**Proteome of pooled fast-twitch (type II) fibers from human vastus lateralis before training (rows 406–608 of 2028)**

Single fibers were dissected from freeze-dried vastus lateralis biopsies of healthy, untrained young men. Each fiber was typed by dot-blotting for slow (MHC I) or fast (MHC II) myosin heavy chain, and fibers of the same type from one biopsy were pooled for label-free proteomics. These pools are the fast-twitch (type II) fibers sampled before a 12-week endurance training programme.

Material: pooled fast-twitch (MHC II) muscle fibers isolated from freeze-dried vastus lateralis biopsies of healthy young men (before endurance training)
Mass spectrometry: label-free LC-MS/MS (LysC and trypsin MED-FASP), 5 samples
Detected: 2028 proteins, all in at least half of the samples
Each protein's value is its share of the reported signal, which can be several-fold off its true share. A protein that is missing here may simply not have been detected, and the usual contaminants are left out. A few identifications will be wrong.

CACNB1 (Voltage-dependent L-type calcium channel subunit beta-1) [Q02641]	110 ppm
EPHX1 (Epoxide hydrolase 1) [P07099]	110 ppm
TPM3 (Tropomyosin alpha-3 chain) [P06753]	110 ppm
CTSD (Cathepsin D) [P07339]	110 ppm
TTR (Transthyretin) [P02766]	110 ppm
UBE2N (Ubiquitin-conjugating enzyme E2 N) [P61088]	110 ppm
PPP1CB (Serine/threonine-protein phosphatase PP1-beta catalytic subunit) [P62140]	110 ppm
ATP5PF (ATP synthase peripheral stalk subunit F6, mitochondrial) [P18859]	110 ppm
GPD2 (Glycerol-3-phosphate dehydrogenase, mitochondrial) [P43304]	110 ppm
ALDH5A1 (Succinate-semialdehyde dehydrogenase, mitochondrial) [P51649]	110 ppm
IGHG2 (Immunoglobulin heavy constant gamma 2) [P01859]	110 ppm
PLIN4 (Perilipin-4) [Q96Q06]	110 ppm
JSRP1 (Junctional sarcoplasmic reticulum protein 1) [Q96MG2]	110 ppm
UQCRH (Cytochrome b-c1 complex subunit 6, mitochondrial) [P07919]	110 ppm
ALDH1L1 (Cytosolic 10-formyltetrahydrofolate dehydrogenase) [O75891]	100 ppm
PSMA3 (Proteasome subunit alpha type-3) [P25788]	100 ppm
GSTO1 (Glutathione S-transferase omega-1) [P78417]	100 ppm
ATP5F1E/ATP5F1EP2 (ATP synthase F(1) complex subunit epsilon, mitochondrial) [P56381]	100 ppm
COX7B (Cytochrome c oxidase subunit 7B, mitochondrial) [P24311]	100 ppm
HNRNPK (Heterogeneous nuclear ribonucleoprotein K) [P61978]	100 ppm
PSMB5 (Proteasome subunit beta type-5) [P28074]	100 ppm
JPH1 (Junctophilin-1) [Q9HDC5]	100 ppm
NDUFB10 (NADH dehydrogenase [ubiquinone] 1 beta subcomplex subunit 10) [O96000]	100 ppm
LRRC47 (Leucine-rich repeat-containing protein 47) [Q8N1G4]	100 ppm
DDB1 (DNA damage-binding protein 1) [Q16531]	100 ppm
FBN1 (Fibrillin-1) [P35555]	100 ppm
UQCR10 (Cytochrome b-c1 complex subunit 9) [Q9UDW1]	100 ppm
CCT3 (T-complex protein 1 subunit gamma) [P49368]	100 ppm
FKBP1A (Peptidyl-prolyl cis-trans isomerase FKBP1A) [P62942]	100 ppm
GAMT (Guanidinoacetate N-methyltransferase) [Q14353]	99 ppm
IDH3B (Isocitrate dehydrogenase [NAD] subunit beta, mitochondrial) [O43837]	98 ppm
CALR (Calreticulin) [P27797]	98 ppm
RPSA (Small ribosomal subunit protein uS2) [P08865]	98 ppm
MYPN (Myopalladin) [Q86TC9]	98 ppm
CAPN1 (Calpain-1 catalytic subunit) [P07384]	97 ppm
ANXA11 (Annexin A11) [P50995]	97 ppm
PPP1R3A (Protein phosphatase 1 regulatory subunit 3A) [Q16821]	96 ppm
ACY1 (Aminoacylase-1) [Q03154]	96 ppm
NDUFB11 (NADH dehydrogenase [ubiquinone] 1 beta subcomplex subunit 11, mitochondrial) [Q9NX14]	95 ppm
SGCA (Alpha-sarcoglycan) [Q16586]	94 ppm
PBXIP1 (Pre-B-cell leukemia transcription factor-interacting protein 1) [Q96AQ6]	94 ppm
PCBP1 (Poly(rC)-binding protein 1) [Q15365]	93 ppm
EHD2 (EH domain-containing protein 2) [Q9NZN4]	92 ppm
PSMC6 (26S proteasome regulatory subunit 10B) [P62333]	92 ppm
LAMB1 (Laminin subunit beta-1) [P07942]	91 ppm
LUM (Lumican) [P51884]	91 ppm
FGG (Fibrinogen gamma chain) [P02679]	91 ppm
ST13/ST13P5 (Hsc70-interacting protein) [P50502]	91 ppm
UQCRQ (Cytochrome b-c1 complex subunit 8) [O14949]	90 ppm
CCT5 (T-complex protein 1 subunit epsilon) [P48643]	90 ppm
TOM1 (Target of Myb1 membrane trafficking protein) [O60784]	90 ppm
PACSIN3 (Protein kinase C and casein kinase substrate in neurons protein 3) [Q9UKS6]	90 ppm
MYL12B (Myosin regulatory light chain 12B) [O14950]	89 ppm
HNRNPM (Heterogeneous nuclear ribonucleoprotein M) [P52272]	89 ppm
HSP90B1 (Endoplasmin) [P14625]	89 ppm
YWHAB (14-3-3 protein beta/alpha) [P31946]	89 ppm
BANF1 (Barrier-to-autointegration factor) [O75531]	89 ppm
NDUFA7 (NADH dehydrogenase [ubiquinone] 1 alpha subcomplex subunit 7) [O95182]	89 ppm
LTA4H (Leukotriene A-4 hydrolase) [P09960]	89 ppm
NDUFS4 (NADH dehydrogenase [ubiquinone] iron-sulfur protein 4, mitochondrial) [O43181]	88 ppm
HSPB8 (Heat shock protein beta-8) [Q9UJY1]	88 ppm
CSTB (Cystatin-B) [P04080]	88 ppm
PERM1 (PGC-1 and ERR-induced regulator in muscle protein 1) [Q5SV97]	88 ppm
SFN (14-3-3 protein sigma) [P31947]	87 ppm, found in 4 of 5
PGP (Glycerol-3-phosphate phosphatase) [A6NDG6]	87 ppm
ACO1 (Cytoplasmic aconitate hydratase) [P21399]	87 ppm
PSMA7 (Proteasome subunit alpha type-7) [O14818]	86 ppm
ABHD14B (Putative protein-lysine deacylase ABHD14B) [Q96IU4]	86 ppm
DNAJA2 (DnaJ homolog subfamily A member 2) [O60884]	86 ppm
CAVIN4 (Caveolae-associated protein 4) [Q5BKX8]	86 ppm
ATP1B1 (Sodium/potassium-transporting ATPase subunit beta-1) [P05026]	85 ppm
PPP2CB (Serine/threonine-protein phosphatase 2A catalytic subunit beta isoform) [P62714]	85 ppm
USP5 (Ubiquitin carboxyl-terminal hydrolase 5) [P45974]	84 ppm
EPRS1 (Bifunctional glutamate/proline--tRNA ligase) [P07814]	83 ppm
PSMB6 (Proteasome subunit beta type-6) [P28072]	83 ppm
DCTN2 (Dynactin subunit 2) [Q13561]	83 ppm
TXN (Thioredoxin) [P10599]	82 ppm
RAN (GTP-binding nuclear protein Ran) [P62826]	82 ppm
SIAE (Sialate O-acetylesterase) [Q9HAT2]	81 ppm
SAMM50 (Sorting and assembly machinery component 50 homolog) [Q9Y512]	81 ppm
SYNE2 (Nesprin-2) [Q8WXH0]	81 ppm
AK2 (Adenylate kinase 2, mitochondrial) [P54819]	80 ppm
ATIC (Bifunctional purine biosynthesis protein ATIC) [P31939]	80 ppm
ELOB (Elongin-B) [Q15370]	79 ppm
HNRNPA1/HNRNPA1L2 (Heterogeneous nuclear ribonucleoprotein A1) [P09651]	79 ppm
CALU (Calumenin) [O43852]	79 ppm
NDUFB8 (NADH dehydrogenase [ubiquinone] 1 beta subcomplex subunit 8, mitochondrial) [O95169]	78 ppm
HIBCH (3-hydroxyisobutyryl-CoA hydrolase, mitochondrial) [Q6NVY1]	78 ppm
MTHFD1 (C-1-tetrahydrofolate synthase, cytoplasmic) [P11586]	78 ppm
VAPA (Vesicle-associated membrane protein-associated protein A) [Q9P0L0]	78 ppm
FGB (Fibrinogen beta chain) [P02675]	78 ppm
MGST3 (Glutathione S-transferase 3, mitochondrial) [O14880]	78 ppm
HSDL2 (Hydroxysteroid dehydrogenase-like protein 2) [Q6YN16]	77 ppm
PLIN3 (Perilipin-3) [O60664]	77 ppm
NDUFB9 (NADH dehydrogenase [ubiquinone] 1 beta subcomplex subunit 9) [Q9Y6M9]	77 ppm
GC (Vitamin D-binding protein) [P02774]	77 ppm
CCT2 (T-complex protein 1 subunit beta) [P78371]	76 ppm
STIM1 (Stromal interaction molecule 1) [Q13586]	76 ppm
GSR (Glutathione reductase, mitochondrial) [P00390]	76 ppm
NDUFC2/NDUFC2-KCTD14 (NADH dehydrogenase [ubiquinone] 1 subunit C2) [O95298]	76 ppm
TNNI1 (Troponin I, slow skeletal muscle) [P19237]	75 ppm
NEXN (Nexilin) [Q0ZGT2]	75 ppm
GLRX (Glutaredoxin-1) [P35754]	75 ppm
SPTBN1 (Spectrin beta chain, non-erythrocytic 1) [Q01082]	75 ppm
ACP1 (Low molecular weight phosphotyrosine protein phosphatase) [P24666]	74 ppm
NDUFA6 (NADH dehydrogenase [ubiquinone] 1 alpha subcomplex subunit 6) [P56556]	74 ppm
LDHB (L-lactate dehydrogenase B chain) [P07195]	74 ppm
HBG1 (Hemoglobin subunit gamma-1) [P69891]	73 ppm
COQ6 (Ubiquinone biosynthesis monooxygenase COQ6, mitochondrial) [Q9Y2Z9]	73 ppm
LMNB2 (Lamin-B2) [Q03252]	73 ppm
EIF3A (Eukaryotic translation initiation factor 3 subunit A) [Q14152]	73 ppm
KPNB1 (Importin subunit beta-1) [Q14974]	73 ppm
NDUFAB1 (Acyl carrier protein, mitochondrial) [O14561]	73 ppm
DGLUCY (D-glutamate cyclase, mitochondrial) [Q7Z3D6]	72 ppm
UCHL3 (Ubiquitin carboxyl-terminal hydrolase isozyme L3) [P15374]	71 ppm
MYBPH (Myosin-binding protein H) [Q13203]	71 ppm
MYH14 (Myosin-14) [Q7Z406]	71 ppm
RPS3A (Small ribosomal subunit protein eS1) [P61247]	70 ppm
UBE2L3 (Ubiquitin-conjugating enzyme E2 L3) [P68036]	70 ppm
PSMA5 (Proteasome subunit alpha type-5) [P28066]	70 ppm
EIF4A2 (Eukaryotic initiation factor 4A-II) [Q14240]	70 ppm
VAPB (Vesicle-associated membrane protein-associated protein B/C) [O95292]	70 ppm
PPIF (Peptidyl-prolyl cis-trans isomerase F, mitochondrial) [P30405]	70 ppm
SERBP1 (SERPINE1 mRNA-binding protein 1) [Q8NC51]	70 ppm
SCRN2 (Secernin-2) [Q96FV2]	69 ppm
IGFN1 (Immunoglobulin-like and fibronectin type III domain-containing protein 1) [Q86VF2]	69 ppm
PSMA2 (Proteasome subunit alpha type-2) [P25787]	69 ppm
HSD17B10 (3-hydroxyacyl-CoA dehydrogenase type-2) [Q99714]	69 ppm
PSMB4 (Proteasome subunit beta type-4) [P28070]	69 ppm
USP14 (Ubiquitin carboxyl-terminal hydrolase 14) [P54578]	69 ppm
GSDMA (Gasdermin-A) [Q96QA5]	68 ppm
PDIA3 (Protein disulfide-isomerase A3) [P30101]	68 ppm
LMOD3 (Leiomodin-3) [Q0VAK6]	68 ppm
NT5C1A (Cytosolic 5'-nucleotidase 1A) [Q9BXI3]	68 ppm
CCT8 (T-complex protein 1 subunit theta) [P50990]	68 ppm
DDT/DDTL (D-dopachrome decarboxylase) [P30046]	68 ppm
FABP5 (Fatty acid-binding protein 5) [Q01469]	68 ppm
AHCY (Adenosylhomocysteinase) [P23526]	67 ppm
SMTNL1 (Smoothelin-like protein 1) [A8MU46]	67 ppm
DNPEP (Aspartyl aminopeptidase) [Q9ULA0]	67 ppm
ALDH1B1 (Aldehyde dehydrogenase X, mitochondrial) [P30837]	66 ppm
NIPSNAP3B (Protein NipSnap homolog 3B) [Q9BS92]	66 ppm
MAPT (Microtubule-associated protein tau) [P10636]	66 ppm
LRPPRC (Leucine-rich PPR motif-containing protein, mitochondrial) [P42704]	66 ppm
LACTB (Serine beta-lactamase-like protein LACTB, mitochondrial) [P83111]	66 ppm
MT-ND4 (NADH-ubiquinone oxidoreductase chain 4) [P03905]	66 ppm
PDAP1 (28 kDa heat- and acid-stable phosphoprotein) [Q13442]	66 ppm
SLMAP (Sarcolemmal membrane-associated protein) [Q14BN4]	66 ppm
FABP4 (Fatty acid-binding protein, adipocyte) [P15090]	66 ppm
CAPN2 (Calpain-2 catalytic subunit) [P17655]	65 ppm
PRPS1 (Ribose-phosphate pyrophosphokinase 1) [P60891]	65 ppm
LAMA5 (Laminin subunit alpha-5) [O15230]	65 ppm
NOL3 (Nucleolar protein 3) [O60936]	65 ppm
TPM4 (Tropomyosin alpha-4 chain) [P67936]	64 ppm
PSMC5 (26S proteasome regulatory subunit 8) [P62195]	64 ppm
GNB2 (Guanine nucleotide-binding protein G(I)/G(S)/G(T) subunit beta-2) [P62879]	63 ppm
QARS1 (Glutamine--tRNA ligase) [P47897]	63 ppm
TRIM54 (Tripartite motif-containing protein 54) [Q9BYV2]	62 ppm
PSMA6 (Proteasome subunit alpha type-6) [P60900]	61 ppm
PSME1 (Proteasome activator complex subunit 1) [Q06323]	61 ppm
PSMD2 (26S proteasome non-ATPase regulatory subunit 2) [Q13200]	61 ppm
CCT6A (T-complex protein 1 subunit zeta) [P40227]	61 ppm
LYZ (Lysozyme C) [P61626]	61 ppm
PCYOX1 (Prenylcysteine oxidase 1) [Q9UHG3]	60 ppm
CLU (Clusterin) [P10909]	60 ppm
NDUFA2 (NADH dehydrogenase [ubiquinone] 1 alpha subcomplex subunit 2) [O43678]	60 ppm
JPH2 (Junctophilin-2) [Q9BR39]	60 ppm
NDUFS6 (NADH dehydrogenase [ubiquinone] iron-sulfur protein 6, mitochondrial) [O75380]	60 ppm
BCL2L13 (Bcl-2-like protein 13) [Q9BXK5]	60 ppm
H1-0 (Histone H1.0) [P07305]	59 ppm
LRPAP1 (Alpha-2-macroglobulin receptor-associated protein) [P30533]	59 ppm
DAG1 (Dystroglycan 1) [Q14118]	59 ppm
TNNC1 (Troponin C, slow skeletal and cardiac muscles) [P63316]	59 ppm
PSMC4 (26S proteasome regulatory subunit 6B) [P43686]	59 ppm
PTGES2 (Prostaglandin E synthase 2) [Q9H7Z7]	59 ppm
TLN1 (Talin-1) [Q9Y490]	58 ppm
EIF4G1 (Eukaryotic translation initiation factor 4 gamma 1) [Q04637]	58 ppm
IPO5 (Importin-5) [O00410]	58 ppm
PTGR2 (Prostaglandin reductase 2) [Q8N8N7]	58 ppm
ME1 (NADP-dependent malic enzyme) [P48163]	58 ppm
PDCD6IP (Programmed cell death 6-interacting protein) [Q8WUM4]	57 ppm
SERPINC1 (Antithrombin-III) [P01008]	57 ppm
PAFAH1B1 (Platelet-activating factor acetylhydrolase IB subunit beta) [P43034]	57 ppm
ATAD3A (ATPase family AAA domain-containing protein 3A) [Q9NVI7]	57 ppm
DCTN1 (Dynactin subunit 1) [Q14203]	56 ppm
CYB5B (Cytochrome b5 type B) [O43169]	56 ppm
CSE1L (Exportin-2) [P55060]	56 ppm
MT-ND5 (NADH-ubiquinone oxidoreductase chain 5) [P03915]	56 ppm
SNTA1 (Alpha-1-syntrophin) [Q13424]	56 ppm
H1-2 (Histone H1.2) [P16403]	55 ppm
RDX (Radixin) [P35241]	55 ppm
NPM1 (Nucleophosmin) [P06748]	55 ppm
PSMA4 (Proteasome subunit alpha type-4) [P25789]	55 ppm
TWF2 (Twinfilin-2) [Q6IBS0]	55 ppm
SVIL (Supervillin) [O95425]	55 ppm
RPLP2 (Large ribosomal subunit protein P2) [P05387]	55 ppm
TBC1D4 (TBC1 domain family member 4) [O60343]	54 ppm
OPA1 (Dynamin-like GTPase OPA1, mitochondrial) [O60313]	54 ppm
UBE2V2 (Ubiquitin-conjugating enzyme E2 variant 2) [Q15819]	54 ppm
DDAH1 (N(G),N(G)-dimethylarginine dimethylaminohydrolase 1) [O94760]	54 ppm
TNS1 (Tensin-1) [Q9HBL0]	54 ppm
CDH13 (Cadherin-13) [P55290]	53 ppm
HSPA4 (Heat shock 70 kDa protein 4) [P34932]	53 ppm